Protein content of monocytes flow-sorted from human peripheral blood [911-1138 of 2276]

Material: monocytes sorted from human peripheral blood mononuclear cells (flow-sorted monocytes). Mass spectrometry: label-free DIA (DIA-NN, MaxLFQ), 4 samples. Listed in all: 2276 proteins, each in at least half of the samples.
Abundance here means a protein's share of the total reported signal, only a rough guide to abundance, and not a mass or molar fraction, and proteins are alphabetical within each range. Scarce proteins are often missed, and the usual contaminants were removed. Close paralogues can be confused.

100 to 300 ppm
- Double-stranded RNA-specific adenosine deaminase (ADAR)
- Adenylosuccinate synthetase isozyme 2 (ADSS2)
- Aldehyde dehydrogenase 1A1 (ALDH1A1)
- Rho GTPase-activating protein 30 (ARHGAP30)
- Rho GTPase-activating protein 4 (ARHGAP4)
- ATP synthase F(1) complex subunit delta, mitochondrial (ATP5F1D)
- V-type proton ATPase subunit S1 (ATP6AP1)
- Bcl-2-associated transcription factor 1 (BCLAF1)
- Bone marrow stromal antigen 2 (BST2)
- eIF5-mimic protein 2 (BZW1)
- Cullin-associated NEDD8-dissociated protein 1 (CAND1)
- Chromobox protein homolog 1 (CBX1)
- Chromobox protein homolog 5 (CBX5)
- Cell cycle and apoptosis regulator protein 2 (CCAR2)
- Cytochrome c oxidase subunit 6C (COX6C)
- Copine-1 (CPNE1)
- Exportin-2 (CSE1L)
- Cysteine and glycine-rich protein 1 (CSRP1)
- Cystatin-B (CSTB)
- C-terminal-binding protein 1 (CTBP1)
- Dipeptidyl peptidase 1 (CTSC)
- NADH-cytochrome b5 reductase 3 (CYB5R3)
- Dynactin subunit 2 (DCTN2)
- ATP-dependent RNA helicase DDX3X (DDX3X)
- Dehydrogenase/reductase SDR family member 7 (DHRS7)
- Eukaryotic translation initiation factor 3 subunit A (EIF3A)
- Eukaryotic translation initiation factor 3 subunit F (EIF3F)
- Eukaryotic translation initiation factor 5 (EIF5)
- Protein FAM98B (FAM98B)
- Galactokinase (GALK1)
- Glutaredoxin-3 (GLRX3)
- Ganglioside GM2 activator (GM2A)
- Phospholipid hydroperoxide glutathione peroxidase GPX4 (GPX4)
- Beta-glucuronidase (GUSB)
- Histone H1.0 (H1-0)
- Host cell factor 1 (HCFC1)
- Hepatoma-derived growth factor-related protein 2 (HDGFL2)
- Heterogeneous nuclear ribonucleoprotein U-like protein 1 (HNRNPUL1)
- Interleukin enhancer-binding factor 2 (ILF2)
- Phosphatidylinositol 3,4,5-trisphosphate 5-phosphatase 1 (INPP5D)
- Voltage-gated potassium channel subunit beta-2 (KCNAB2)
- Kinesin-1 heavy chain (KIF5B)
- Galectin-7 (LGALS7)
- Galectin-9 (LGALS9)
- Leucine-rich repeat-containing protein 47 (LRRC47)
- Microtubule-associated protein 4 (MAP4)
- S-adenosylmethionine synthase isoform type-2 (MAT2A)
- DNA replication licensing factor MCM6 (MCM6)
- Pyrin (MEFV)
- [F-actin]-monooxygenase MICAL1 (MICAL1)
- Motile sperm domain-containing protein 2 (MOSPD2)
- N-acetylneuraminate-9-phosphate synthase (NANS)
- Serine/threonine-protein kinase OSR1 (OXSR1)
- Protein kinase C and casein kinase substrate in neurons protein 2 (PACSIN2)
- 28 kDa heat- and acid-stable phosphoprotein (PDAP1)
- Pyruvate dehydrogenase E1 component subunit beta, mitochondrial (PDHB)
- Pyridoxal kinase (PDXK)
- D-3-phosphoglycerate dehydrogenase (PHGDH)
- Phosphatidylinositol-binding clathrin assembly protein (PICALM)
- Plakophilin-1 (PKP1)
- Peroxiredoxin-4 (PRDX4)
- cAMP-dependent protein kinase type II-alpha regulatory subunit (PRKAR2A)
- Proteasome subunit beta type-3 (PSMB3)
- Proteasome subunit beta type-7 (PSMB7)
- 26S proteasome regulatory subunit 8 (PSMC5)
- 26S proteasome non-ATPase regulatory subunit 14 (PSMD14)
- Ras-related protein Rab-1A (RAB1A)
- Ras-related protein Rab-35 (RAB35)
- Ras-related protein Ral-B (RALB)
- Ran GTPase-activating protein 1 (RANGAP1)
- Ras association domain-containing protein 2 (RASSF2)
- Regulator of G-protein signaling 19 (RGS19)
- Large ribosomal subunit protein eL21 (RPL21)
- Small ribosomal subunit protein eS10 (RPS10)
- Small COPII coat GTPase SAR1A (SAR1A)
- Protein transport protein Sec23B (SEC23B)
- Protein transport protein Sec24C (SEC24C)
- SWI/SNF-related matrix-associated actin-dependent regulator of chromatin subfamily A member 5 (SMARCA5)
- Sorting nexin-27 (SNX27)
- Succinate--CoA ligase [GDP-forming] subunit beta, mitochondrial (SUCLG2)
- Transcription elongation factor A protein 1 (TCEA1)
- Transcription factor A, mitochondrial (TFAM)
- Triokinase/FMN cyclase (TKFC)
- Calcium load-activated calcium channel (TMCO1)
- Transmembrane emp24 domain-containing protein 2 (TMED2)
- DNA topoisomerase 1 (TOP1)
- Tripeptidyl-peptidase 2 (TPP2)
- Translin (TSN)
- Protein unc-13 homolog D (UNC13D)
- Vesicle-associated membrane protein 3 (VAMP3)
- Vacuolar protein-sorting-associated protein 25 (VPS25)
- V-type immunoglobulin domain-containing suppressor of T-cell activation (VSIR)

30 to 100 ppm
- Arf-GAP with coiled-coil, ANK repeat and PH domain-containing protein 1 (ACAP1)
- Arf-GAP with coiled-coil, ANK repeat and PH domain-containing protein 2 (ACAP2)
- Acyl-coenzyme A thioesterase 9, mitochondrial (ACOT9)
- Disintegrin and metalloproteinase domain-containing protein 10 (ADAM10)
- Aldehyde dehydrogenase family 16 member A1 (ALDH16A1)
- Aldehyde dehydrogenase family 3 member A2 (ALDH3A2)
- Fructose-bisphosphate aldolase C (ALDOC)
- THO complex subunit 4 (ALYREF)
- AP-2 complex subunit alpha-1 (AP2A1)
- AP-3 complex subunit beta-1 (AP3B1)
- DCC-interacting protein 13-alpha (APPL1)
- Ubiquitin-like modifier-activating enzyme ATG7 (ATG7)
- ATP synthase F(0) complex subunit g, mitochondrial (ATP5MG)
- ATP synthase peripheral stalk subunit d, mitochondrial (ATP5PD)
- V-type proton ATPase subunit C 1 (ATP6V1C1)
- Transcription factor BTF3 homolog 4 (BTF3L4)
- Multifunctional protein CAD (CAD)
- Coiled-coil domain-containing protein 6 (CCDC6)
- CD63 antigen (CD63)
- Protein CDV3 homolog (CDV3)
- Creatine kinase M-type (CKM)
- Chloride intracellular channel protein 4 (CLIC4)
- Clathrin light chain A (CLTA)
- 2',3'-cyclic-nucleotide 3'-phosphodiesterase (CNP)
- Coatomer subunit gamma-1 (COPG1)
- Cytochrome c oxidase subunit 5B, mitochondrial (COX5B)
- Copine-3 (CPNE3)
- Lysosomal protective protein (CTSA)
- Cytochrome b5 type B (CYB5B)
- Cytochrome c (CYCS)
- m7GpppX diphosphatase (DCPS)
- Dynactin subunit 1 (DCTN1)
- ATP-dependent RNA helicase DDX1 (DDX1)
- Dihydrolipoyllysine-residue succinyltransferase component of 2-oxoglutarate dehydrogenase complex, mitochondrial (DLST)
- DnaJ homolog subfamily C member 9 (DNAJC9)
- Dedicator of cytokinesis protein 8 (DOCK8)
- Extracellular matrix protein 1 (ECM1)
- Endothelial differentiation-related factor 1 (EDF1)
- Eukaryotic translation initiation factor 1A, Y-chromosomal (EIF1AY/EIF1AX)
- Eukaryotic translation initiation factor 2 subunit 2 (EIF2S2)
- Eukaryotic translation initiation factor 4E (EIF4E)
- Eukaryotic translation initiation factor 4 gamma 1 (EIF4G1)
- Elongator complex protein 5 (ELP5)
- Extended synaptotagmin-1 (ESYT1)
- Phenylalanine--tRNA ligase beta subunit (FARSB)
- IgG receptor FcRn large subunit p51 (FCGRT)
- Flap endonuclease 1 (FEN1)
- FK506-binding protein 15 (FKBP15)
- Ras GTPase-activating protein-binding protein 1 (G3BP1)
- Polypeptide N-acetylgalactosaminyltransferase 2 (GALNT2)
- Glycine--tRNA ligase (GARS1)
- GDP-L-fucose synthase (GFUS)
- Growth hormone-inducible transmembrane protein (GHITM)
- ARF GTPase-activating protein GIT2 (GIT2)
- GEM-interacting protein (GMIP)
- GMP reductase 2 (GMPR2)
- Glucosamine-6-phosphate deaminase 1 (GNPDA1)
- Gasdermin-A (GSDMA)
- Gasdermin-D (GSDMD)
- Haloacid dehalogenase-like hydrolase domain-containing 5 (HDHD5)
- Signal peptide peptidase (HM13)
- Isoamyl acetate-hydrolyzing esterase 1 homolog (IAH1)
- Isovaleryl-CoA dehydrogenase, mitochondrial (IVD)
- Lysine--tRNA ligase (KARS1)
- Serine beta-lactamase-like protein LACTB, mitochondrial (LACTB)
- Leukocyte-associated immunoglobulin-like receptor 1 (LAIR1)
- Leucine--tRNA ligase, cytoplasmic (LARS1)
- Leukotriene B4 receptor 1 (LTB4R)
- Dual specificity mitogen-activated protein kinase kinase 3 (MAP2K3)
- MAP kinase-activated protein kinase 3 (MAPKAPK3)
- Mast cell-expressed membrane protein 1 (MCEMP1)
- MOB kinase activator 1B (MOB1B/MOB1A)
- Metastasis-associated protein MTA2 (MTA2)
- Unconventional myosin-XV (MYO15A)
- Protein NDRG1 (NDRG1)
- NADH dehydrogenase [ubiquinone] iron-sulfur protein 3, mitochondrial (NDUFS3)
- Ubiquitin-like protein NEDD8 (NEDD8)
- Protein Niban 2 (NIBAN2)
- Nucleolar protein 56 (NOP56)
- ADP-sugar pyrophosphatase (NUDT5)
- 2'-5'-oligoadenylate synthase 1 (OAS1)
- Bifunctional phosphoribosylaminoimidazole carboxylase/phosphoribosylaminoimidazole succinocarboxamide synthetase (PAICS)
- Poly [ADP-ribose] polymerase 1 (PARP1)
- PEST proteolytic signal-containing nuclear protein (PCNP)
- PDZ and LIM domain protein 2 (PDLIM2)
- Xaa-Pro dipeptidase (PEPD)
- Pleckstrin homology domain-containing family O member 2 (PLEKHO2)
- Phosphopantothenate--cysteine ligase (PPCS)
- Serine/threonine-protein phosphatase PP1-beta catalytic subunit (PPP1CB)
- Neurabin-2 (PPP1R9B)
- Protein arginine N-methyltransferase 5 (PRMT5)
- Phosphoribosyl pyrophosphate synthase-associated protein 2 (PRPSAP2)
- 26S proteasome regulatory subunit 6A (PSMC3)
- 26S proteasome regulatory subunit 6B (PSMC4)
- 26S proteasome non-ATPase regulatory subunit 8 (PSMD8)
- Paraspeckle component 1 (PSPC1)
- Receptor-type tyrosine-protein phosphatase epsilon (PTPRE)
- Pumilio homolog 1 (PUM1)
- Paxillin (PXN)
- Dihydropteridine reductase (QDPR)
- KH domain-containing RNA-binding protein QKI (QKI)
- Ras-related protein Rab-32 (RAB32)
- RNA-binding protein 39 (RBM39)
- RNA-binding protein 4 (RBM4)
- Regulator of G-protein signaling 18 (RGS18)
- Large ribosomal subunit protein P2 (RPLP2)
- SAM and SH3 domain-containing protein 3 (SASH3)
- Saccharopine dehydrogenase-like oxidoreductase (SCCPDH)
- Sterol carrier protein 2 (SCP2)
- Selenide, water dikinase 1 (SEPHS1)
- Septin-6 (SEPTIN6)
- Splicing factor 3A subunit 3 (SF3A3)
- SH3 domain-containing kinase-binding protein 1 (SH3KBP1)
- Long-chain fatty acid transport protein 3 (SLC27A3)
- SWI/SNF complex subunit SMARCC2 (SMARCC2)
- Beta-1-syntrophin (SNTB1)
- Sorting nexin-5 (SNX5)
- Sorting nexin-6 (SNX6)
- Signal peptidase complex subunit 2 (SPCS2)
- Spectrin alpha chain, non-erythrocytic 1 (SPTAN1)
- Spectrin beta chain, non-erythrocytic 1 (SPTBN1)
- Translocon-associated protein subunit delta (SSR4)
- Signal transducer and activator of transcription 5B (STAT5B)
- Serine-threonine kinase receptor-associated protein (STRAP)
- Protein SGT1 homolog (SUGT1)
- SUN domain-containing protein 2 (SUN2)
- Switch-associated protein 70 (SWAP70)
- Thyroid hormone receptor-associated protein 3 (THRAP3)
- Toll-like receptor 2 (TLR2)
- Transmembrane protein 43 (TMEM43)
- Ubiquitin-fold modifier 1 (UFM1)
- General vesicular transport factor p115 (USO1)
- Valine--tRNA ligase (VARS1)
- Intermembrane lipid transfer protein VPS13C (VPS13C)
- Vacuolar protein sorting-associated protein VTA1 homolog (VTA1)
- Actin-binding protein WASF2 (WASF2)